== MPN domain-containing protein (C4B63_45g230) in Trypanosoma cruzi ==

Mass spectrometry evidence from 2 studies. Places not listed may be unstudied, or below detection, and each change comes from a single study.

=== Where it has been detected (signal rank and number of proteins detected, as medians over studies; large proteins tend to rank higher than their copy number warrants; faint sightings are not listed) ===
cultured cells (Trypanosoma cruzi with Rattus norvegicus) | no. 1100 of 3100 (1 study)
trypomastigotes | no. 1000 of 2300 (1 study)
cultured cells | no. 1400 of 3200 (1 study)

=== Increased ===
Trypanosoma cruzi Sylvio X10 amastigotes purified from infected H9-C2 cardiomyocyte cultures vs Trypanosoma cruzi Sylvio X10 epimastigotes from axenic culture | amastigotes vs epimastigotes | 1.3x (n=4)
Trypanosoma cruzi Sylvio X10 cell culture-derived trypomastigotes from infected H9-C2 cardiomyocyte cultures vs Trypanosoma cruzi Sylvio X10 epimastigotes from axenic culture | cell-derived trypomastigotes vs epimastigotes | 1.4x (n=4)